**Arabidopsis thaliana MPC4 (Mitochondrial pyruvate carrier 4)**

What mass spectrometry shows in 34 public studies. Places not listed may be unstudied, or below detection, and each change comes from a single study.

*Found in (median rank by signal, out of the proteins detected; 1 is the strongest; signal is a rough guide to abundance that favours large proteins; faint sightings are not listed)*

cell suspension culture; rank 1100 of 4800 (1 study)
root; rank 1400 of 5700 (6 studies, 1200 to 2300)
cultured cells; rank 1500 of 5100 (2 studies, 1400 to 1700)
shoot; rank 1900 of 6000 (3 studies, 1800 to 2600)
whole plant; rank 1900 of 4800 (4 studies, 1100 to 2000)
leaf; rank 1700 of 3500 (4 studies, 1200 to 2600)
seedling; rank 2100 of 5000 (8 studies, middle half 1900 to 2900)
seed; rank 2800 of 7800 (1 study)
leaf epidermis (Arabidopsis thaliana with Fusarium graminearum); rank 2000 of 3600 (1 study)
leaf epidermis; rank 2300 of 3700 (1 study)

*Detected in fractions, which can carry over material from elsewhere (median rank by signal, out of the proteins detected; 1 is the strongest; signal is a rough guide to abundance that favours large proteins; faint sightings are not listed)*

root, plasma membrane; rank 370 of 4800 (1 study)
pollen, mitochondria; rank 200 of 880 (1 study)

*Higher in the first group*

leaves of 28-day-old Arabidopsis thaliana plants; pNHP1 line vs wild type: 1.8× (n=3)
leaves of 28-day-old Arabidopsis thaliana plants; pNHP2 line vs wild type: 2.1× (n=3)

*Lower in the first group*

roots of 11-day-old Arabidopsis thaliana seedlings; 10 mM KNO3 vs 1 mM KNO3, in Col-0 wild type: 1.5× (n=4)
whole seedlings of Arabidopsis thaliana Col-0 grown 3 days in the dark; 48 h white light vs 0 h (etiolated): 1.8× (n=3)
whole seedlings of Arabidopsis thaliana Col-0 grown 3 days in the dark; 72 h white light vs 0 h (etiolated): 2.4× (n=3)
whole seedlings of Arabidopsis thaliana Col-0 grown 3 days in the dark; 96 h white light vs 0 h (etiolated): 2.2× (n=3)

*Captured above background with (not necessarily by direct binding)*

GFP-trap pull-downs from rosette leaves of Arabidopsis thaliana 6 h after Pf0-1 avrRps4 infiltration; YFP-PAD4 pull-down vs YFP alone: 2.4× (n=4)
anti-GFP pull-downs from rosettes of 5-week-old Arabidopsis thaliana Col-0 plants; FER-GFP pull-down vs Lti6b-GFP pull-down, both Silwet mock treated: 2.2× (n=4)
streptavidin pull-downs of mitochondria from Arabidopsis thaliana root cell cultures; MTF BirA mitochondrial pull-down vs wild-type control pull-down: 2.4× (n=3)
mRACE affinity purifications from Arabidopsis thaliana root cultures; mRACE pull-down of MTF-labelled mitochondria vs wild-type negative control, root cultures: 2.2× (n=3)
streptavidin pull-downs of biotinylated proteins from Arabidopsis thaliana seedlings expressing TurboID; ERC1-TurboID pull-down vs TurboID alone: 2.8× (n=3)
streptavidin pull-downs from biotin-treated Arabidopsis thaliana seedlings expressing TurboID fusions; RSB-TurboID pull-down vs YFP-TurboID control: quantified only in RSB-TD (n=3)